**Oryza sativa Os02g0596000 – Os02g0596000 protein [Q6ZI49]**

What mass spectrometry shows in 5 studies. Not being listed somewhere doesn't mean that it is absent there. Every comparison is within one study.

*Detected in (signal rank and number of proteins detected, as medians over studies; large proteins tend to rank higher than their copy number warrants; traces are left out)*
- leaf — no. 2500 of 7700 (4 studies, 1100 to 3100)
- shoot — no. 1900 of 4300 (1 study)
- shoot (Oryza sativa with Rhizoctonia solani) — no. 2100 of 4300 (1 study)